Actr5 (Actin-related protein 5), Rattus norvegicus

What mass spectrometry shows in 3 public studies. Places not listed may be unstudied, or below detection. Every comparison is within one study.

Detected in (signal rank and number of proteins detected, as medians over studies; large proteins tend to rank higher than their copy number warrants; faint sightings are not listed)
* INS-1E cells: #3800 of 10000 (1 study)
* INS-1 cells: #3400 of 5000 (1 study)
* heart primordium: #4600 of 7200 (1 study)

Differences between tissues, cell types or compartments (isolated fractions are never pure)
* Rattus norvegicus INS-1E cells | membrane fraction vs total lysate | 1.7× lower (n=3)